**OVA5 (Lysine--tRNA ligase, chloroplastic/mitochondrial) in Arabidopsis thaliana [Q9LJE2]**

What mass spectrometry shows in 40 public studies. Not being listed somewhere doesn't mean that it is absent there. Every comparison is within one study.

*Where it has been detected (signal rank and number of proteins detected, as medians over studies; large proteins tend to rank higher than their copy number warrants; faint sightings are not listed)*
- rosette [rank 1300 of 3100 (4 studies, 1000 to 1600)]
- leaf epidermis (Arabidopsis thaliana with Fusarium graminearum) [rank 1400 of 3600 (1 study)]
- cultured cells [rank 1400 of 3500 (1 study)]
- seedling [rank 1800 of 4300 (15 studies, middle half 1500 to 2000)]
- root [rank 2500 of 7100 (4 studies, 710 to 3400)]
- leaf [rank 1700 of 3200 (4 studies, 1000 to 2400)]
- shoot [rank 2100 of 4400 (5 studies, 800 to 2500)]
- whole plant [rank 2200 of 4600 (5 studies, 1500 to 4600)]
- cell suspension culture [rank 2800 of 4800 (1 study)]

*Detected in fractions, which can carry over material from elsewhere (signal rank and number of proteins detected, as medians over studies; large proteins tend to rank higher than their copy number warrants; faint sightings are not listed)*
- cell suspension culture, soluble fraction [rank 1500 of 6000 (1 study)]

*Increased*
- clpc1 mutant vs wild type — seedlings of Arabidopsis thaliana Col-0 — 1.9x (n=3)
- gun1-101 clpc1 double mutant (20 days) vs wild type (11 days) — seedlings of Arabidopsis thaliana Col-0 — 1.6x (n=3)
- 24 h white light vs 0 h (etiolated) — whole seedlings of Arabidopsis thaliana Col-0 grown 3 days in the dark — 3.1x (n=3)
- 48 h white light vs 0 h (etiolated) — whole seedlings of Arabidopsis thaliana Col-0 grown 3 days in the dark — 5x (n=3)
- 72 h white light vs 0 h (etiolated) — whole seedlings of Arabidopsis thaliana Col-0 grown 3 days in the dark — 4.4x (n=3)
- 96 h white light vs 0 h (etiolated) — whole seedlings of Arabidopsis thaliana Col-0 grown 3 days in the dark — 4.1x (n=3)

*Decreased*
- nitrogen starvation vs control with nitrogen — Arabidopsis thaliana Col-0 plants — 2.1x (n=4)
- nitrogen starvation vs control with nitrogen, in atg5 knockout — Arabidopsis thaliana plants — 2.3x (n=4)
- nitrogen starvation vs control with nitrogen, in atg7 knockout — Arabidopsis thaliana plants — 2.1x (n=4)
- nitrogen starvation vs control with nitrogen, in atg8 nine-gene mutant — Arabidopsis thaliana plants — 1.9x (n=4)

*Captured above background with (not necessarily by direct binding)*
- NRPD1-3xFLAG pull-down vs nrpd1-3 mutant without tag — anti-FLAG pull-downs from flowers of Arabidopsis thaliana — 3.3x (n=3)
- IMTACT affinity-purified vs crude mitochondrial fraction, flower buds — mitochondria from flower buds of Arabidopsis thaliana expressing the IMTACT construct — 3.6x (n=4)
- MTF BirA mitochondrial pull-down vs wild-type control pull-down — streptavidin pull-downs of mitochondria from Arabidopsis thaliana root cell cultures — 2.4x (n=3)
- mRACE pull-down of MTF-labelled mitochondria vs wild-type negative control, root cultures — mRACE affinity purifications from Arabidopsis thaliana root cultures — 2.7x (n=3)